**Bile acid composition of feces from young Japanese adults**

Stool from healthy young adults aged 21 to 55 was analysed with a targeted LC-MS/MS panel of bile acids. The liver makes the primary bile acids cholic and chenodeoxycholic acid and conjugates them to glycine or taurine. In the gut, bacteria remove these conjugates and convert the acids into secondary bile acids such as lithocholic acid and into many oxo-, iso- and allo- forms. These samples served as the youngest reference group in a study of centenarians.

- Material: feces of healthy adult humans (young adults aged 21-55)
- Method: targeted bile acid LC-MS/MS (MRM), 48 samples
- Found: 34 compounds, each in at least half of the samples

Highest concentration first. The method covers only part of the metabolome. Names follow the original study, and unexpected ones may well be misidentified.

{"rank": 1, "compound": "Lithocholic acid"}
{"rank": 2, "compound": "12-Oxodeoxycholic acid"}
{"rank": 3, "compound": "Chenodeoxycholic acid"}
{"rank": 4, "compound": "Cholic acid"}
{"rank": 5, "compound": "Ursocholic acid"}
{"rank": 6, "compound": "Ursodeoxycholic acid"}
{"rank": 7, "compound": "Isodeoxycholic acid"}
{"rank": 8, "compound": "Isolithocholic acid"}
{"rank": 9, "compound": "3-Oxodeoxycholic acid"}
{"rank": 10, "compound": "7-Oxochenodeoxycholic acid"}
{"rank": 11, "compound": "3-Oxolithocholic acid"}
{"rank": 12, "compound": "Isochenodeoxycholic acid"}
{"rank": 13, "compound": "Isocholic acid"}
{"rank": 14, "compound": "7-Oxocholic acid"}
{"rank": 15, "compound": "Chenodeoxycholic acid 3-sulfate"}
{"rank": 16, "compound": "Glycochenodeoxycholic acid"}
{"rank": 17, "compound": "Ursodeoxycholic acid 3-sulfate"}
{"rank": 18, "compound": "Cholic acid 3-sulfate"}
{"rank": 19, "compound": "Glycocholic acid"}
{"rank": 20, "compound": "3-Oxochenodeoxycholic acid"}
{"rank": 21, "compound": "Deoxycholic acid 3-sulfate"}
{"rank": 22, "compound": "Glycodeoxycholic acid"}
{"rank": 23, "compound": "Lithocholic acid 3-sulfate"}
{"rank": 24, "compound": "Hyocholic acid"}
{"rank": 25, "compound": "Taurochenodeoxycholic acid"}
{"rank": 26, "compound": "Hyodeoxycholic acid"}
{"rank": 27, "compound": "3-Oxocholic acid"}
{"rank": 28, "compound": "Taurocholic acid"}
{"rank": 29, "compound": "Isoallolithocholic acid"}
{"rank": 30, "compound": "Taurodeoxycholic acid"}
{"rank": 31, "compound": "3-Oxo-4,6-lithocholenic acid"}
{"rank": 32, "compound": "Tauroursodeoxycholic acid"}
{"rank": 33, "compound": "3-Oxo-4-lithocholenic acid"}
{"rank": 34, "compound": "Taurolithocholic acid 3-sulfate"}

Lithocholic acid, which bacteria make from chenodeoxycholic acid by removing the 7-hydroxyl, ranks well above everything else. Glycine and taurine conjugates are all minor, as expected once colonic bacteria have deconjugated most of the bile.